# Dexamethasone and proteins released into the medium by injured, cytokine-challenged calf knee cartilage explants

Cartilage disks from the femoropatellar groove of 1–2-week-old calves were given a single compressive impact injury and cultured serum-free for about three weeks with TNFα, IL-6 and soluble IL-6 receptor, a model of post-traumatic osteoarthritis. Explants were cultured with or without 100 nM dexamethasone, a synthetic glucocorticoid that acts through the glucocorticoid receptor to suppress inflammatory gene expression. Proteins released into the culture medium were collected every few days from day 4 to day 20 and combined for comparison.

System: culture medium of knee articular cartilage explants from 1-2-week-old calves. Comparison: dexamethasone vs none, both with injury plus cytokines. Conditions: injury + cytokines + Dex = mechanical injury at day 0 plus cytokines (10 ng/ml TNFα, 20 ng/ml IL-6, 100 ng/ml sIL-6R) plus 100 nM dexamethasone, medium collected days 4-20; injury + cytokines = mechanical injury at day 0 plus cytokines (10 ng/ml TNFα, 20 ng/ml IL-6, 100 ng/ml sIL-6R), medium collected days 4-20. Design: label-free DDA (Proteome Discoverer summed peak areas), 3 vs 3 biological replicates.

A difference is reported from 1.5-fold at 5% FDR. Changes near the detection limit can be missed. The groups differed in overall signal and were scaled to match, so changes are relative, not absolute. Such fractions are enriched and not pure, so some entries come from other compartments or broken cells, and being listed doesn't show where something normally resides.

Of 465 proteins tested, 54 were higher and 46 lower in “injury + cytokines + Dex” than in “injury + cytokines”.

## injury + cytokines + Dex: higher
gene	accession	protein	fold	replicates_agreeing
AGT	Q3SZH5	Angiotensinogen	730x	2/2
CCN2	O18739	CCN family member 2	61x	3/3
SAA1	E1BJF9	Serum amyloid A protein	49x	3/3
SPOCK1	F1MVT9	SPARC (osteonectin), cwcv and kazal like domains proteoglycan 1	18x	3/3
SPON1	Q9GLX9	Spondin-1	17x	3/3
RDX	F1MJJ8	Radixin	12x	3/3
EGFR	F1N7F3	Receptor protein-tyrosine kinase	11x	3/3
IGFBP7	F1MPP2	Insulin like growth factor binding protein 7	10x	3/3
ELN	F1N0H9	Elastin	9.3x	3/3
GSN	F1N1I6	Gelsolin	8.7x	3/3
TNFRSF6B	A6QPW7	TNF receptor superfamily member 6b	7.3x	3/3
NPTX2	G3MYU9	Neuronal pentraxin 2	7x	3/3
DKK3	A6QL81	DKK3 protein	6x	3/3
PTX3	G3X6Q8	Pentraxin-related protein PTX3	4.7x	3/3
FN1	B8Y9S9	Embryo-specific fibronectin 1 transcript variant	4.6x	3/3
SPARC	P13213	SPARC	4.1x	3/3
LOX	A5D7S7	LOX protein	4.1x	3/3
SERPINE1	P13909	Plasminogen activator inhibitor 1	3.6x	3/3
SCRG1	A6QPC2	SCRG1 protein	2.9x	3/3
COL1A1	P02453	Collagen alpha-1(I) chain	2.8x	3/3
IGFBP3	P20959	Insulin-like growth factor-binding protein 3	2.7x	3/3
COL9A3	F6R9Y9	Collagen type IX alpha 3 chain	2.6x	3/3
CHST11	F1N663	Carbohydrate sulfotransferase	2.4x	3/3
CLSTN1	F1MD95	Calsyntenin 1	2.3x	3/3
APOD	F1MS32	Apolipoprotein D	2.2x	3/3
GOT2	P12344	Aspartate aminotransferase, mitochondrial	2.2x	3/3
KRT18	F6S1Q0	Keratin 18	2.2x	3/3
PLOD1	O77588	Procollagen-lysine,2-oxoglutarate 5-dioxygenase 1	2.1x	3/3
CLIC4	Q9XSA7	Chloride intracellular channel protein 4	2.1x	3/3
COL2A1	P02459	Collagen alpha-1(II) chain	2.1x	3/3
ECM1	A5PJT7	ECM1 protein	2x	3/3
THBS4	Q3SWW8	Thrombospondin-4	1.9x	3/3
EFEMP1	A2VE41	EGF-containing fibulin-like extracellular matrix protein 1	1.9x	3/3
COL9A1	F1MND9	Collagen type IX alpha 1 chain	1.9x	3/3
CD109	F1MPE1	CD109 molecule	1.9x	3/3
CNMD	P17404	Leukocyte cell-derived chemotaxin 1	1.8x	3/3
RPS27A	P62992	Ubiquitin-ribosomal protein eS31 fusion protein	1.8x	3/3
DCN	P21793	Decorin	1.7x	3/3
SUSD5	F1MKY3	Sushi domain containing 5	1.7x	3/3
TMSB4X	G8JKY5	Uncharacterized protein	1.7x	3/3
EPYC	P79119	Epiphycan	1.7x	3/3
XYLT1	F1N211	Xylosyltransferase 1	1.7x	3/3
SERPINH1	Q2KJH6	Serpin H1	1.7x	3/3
CYTL1	E1BN89	Cytokine like 1	1.7x	3/3
PEBP1	P13696	Phosphatidylethanolamine-binding protein 1	1.7x	3/3
LOXL3	E1BFC8	Lysyl oxidase like 3	1.7x	3/3
C1QA	Q5E9E3	Complement C1q subcomponent subunit A	1.6x	3/3
ANXA1	F1N650	Annexin	1.6x	3/3
CILP2	E1BKL4	Cartilage intermediate layer protein 2	1.6x	3/3
PPIB	P80311	Peptidyl-prolyl cis-trans isomerase B	1.6x	3/3
ANXA2	P04272	Annexin A2	1.5x	3/3
OGN	G3N088	Mimecan	1.5x	3/3
VIT	F1MER4	Vitrin	1.5x	3/3
PRG4	F1MDS0	Proteoglycan 4	1.5x	3/3

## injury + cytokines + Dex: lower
gene_name	accession	protein_name	fold	replicates_agreeing
THBS2	F1N1W3	Thrombospondin-2	39x	3/3
CCL5	O97919	C-C motif chemokine 5	36x	2/2
LOC100336703	A0A0N4STN1	Uncharacterized protein	22x	2/2
MMP9	F1MF56	Matrix metalloproteinase	16x	3/3
VCAM1	Q9GKR3	Vascular cell adhesion molecule-1 7D variant	16x	3/3
IGFBP5	Q05717	Insulin-like growth factor-binding protein 5	13x	3/3
PPP3CA	P48452	Protein phosphatase 3 catalytic subunit alpha	12x	2/2
LOC100848085	F1MT97	Matrix metalloproteinase	11x	3/3
FBN2	F1MTZ4	Fibrillin 2	9.3x	3/3
CSF1	F1MGS9	Macrophage colony-stimulating factor 1	6.7x	3/3
GDF6	P55106	Growth/differentiation factor 6	5.9x	3/3
PTGDS	O02853	Prostaglandin-H2 D-isomerase	5.9x	3/3
CD44	F1MQT9	CD44 antigen	5.4x	3/3
OLFML3	Q0VCP3	Olfactomedin-like protein 3	5.1x	3/3
NT5E	Q05927	5'-nucleotidase	5x	3/3
EEF1G	F1MG05	Elongation factor 1-gamma	5x	3/3
INHBA	P07995	Inhibin beta A chain	4.8x	3/3
VEGFA	P15691	Vascular endothelial growth factor A	3.9x	3/3
FBN1	P98133	Fibrillin-1	3.8x	3/3
LGALS1	P11116	Galectin-1	3.8x	3/3
MMP3	F1MTX6	Matrix metalloproteinase	3.7x	3/3
HSPD1	F1MUZ9	60 kDa heat shock protein, mitochondrial	3.4x	3/3
TNFRSF11B	A5D7R1	Tumor necrosis factor receptor superfamily member 11B	3x	3/3
PENK	P01211	Proenkephalin-A	3x	3/3
ENPP2	A1A4K5	Autotaxin	2.7x	3/3
SERPING1	E1BMJ0	Uncharacterized protein	2.6x	3/3
S100A2	P10462	Protein S100-A2	2.6x	3/3
VASN	G3N0B6	Uncharacterized protein	2.5x	3/3
BMP1	E1BEV7	Metalloendopeptidase	2.5x	3/3
LTBP1	F1N444	Uncharacterized protein	2.3x	3/3
NUCB1	Q0P569	Nucleobindin-1	2.2x	3/3
F1N2N1	F1N2N1	Uncharacterized protein	2.2x	3/3
PLEC	E1BF59	Plectin	2.1x	3/3
CD14	A6QNL0	Monocyte differentiation antigen CD14	2x	3/3
LDHA	P19858	L-lactate dehydrogenase A chain	2x	3/3
CTSB	P07688	Cathepsin B	2x	3/3
APP	Q08E54	Amyloid beta (A4) protein	1.9x	3/3
DAG1	F1N7D7	Dystroglycan	1.8x	3/3
PLAUR	Q05588	Urokinase plasminogen activator surface receptor	1.8x	3/3
B2M	P01888	Beta-2-microglobulin	1.8x	3/3
CHI3L1	G3X7D2	Chitinase-3-like protein 1	1.7x	3/3
C1S	F1MJ12	Complement C1s subcomponent	1.6x	3/3
HSPA8	P19120	Heat shock cognate 71 kDa protein	1.6x	3/3
SEMA3C	A7MB70	Semaphorin-3C	1.5x	3/3
COL5A1	G3MZI7	Collagen type V alpha 1 chain	1.5x	3/3

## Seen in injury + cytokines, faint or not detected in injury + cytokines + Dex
gene	protein_id	protein	replicates_detected
MMP13	F1MW26	Matrix metalloproteinase	3/3

With dexamethasone, the medium carried more angiotensinogen, CCN2 (connective tissue growth factor) and serum amyloid A, all classic glucocorticoid-induced genes. Cytokine-driven products such as MMP9, MMP3, the chemokine CCL5 and VCAM1 fell, and MMP13 was not detected in the dexamethasone-treated medium. These are proteins released from very young cartilage rather than tissue content, so differences can reflect altered secretion, matrix breakdown or cell leakage.